# Bacillus subtilis yceG – Uncharacterized protein YceG [O34809]

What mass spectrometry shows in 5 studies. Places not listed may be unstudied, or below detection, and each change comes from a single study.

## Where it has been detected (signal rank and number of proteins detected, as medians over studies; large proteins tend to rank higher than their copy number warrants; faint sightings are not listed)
cultured cells: #860 of 1700 (3 studies, 810 to 960)
pellicle biofilm: #1100 of 2500 (1 study)

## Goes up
Bacillus subtilis PY79 wild-type cells; 3% ethanol (60 min) vs untreated: 2.2-fold (n=3)
Bacillus subtilis PY79 cells with clean deletion of rsbRA-rsbS and all other stressosome components; 3% ethanol (60 min) vs untreated, in stressosome deletion strain: 2.3-fold (n=3)
Bacillus subtilis PY79 cells with stop codons in rsbRA and rsbS and deletion of other stressosome components; 3% ethanol (60 min) vs untreated, in rsbRA/rsbS stop-codon strain: 1.9-fold (n=3)
pellicle biofilm of Bacillus subtilis NCIB 3610; 20 h vs 8 h of biofilm growth: 2.3-fold (n=3)
pellicle biofilm of Bacillus subtilis NCIB 3610; 32 h vs 8 h of biofilm growth: 2.4-fold (n=3)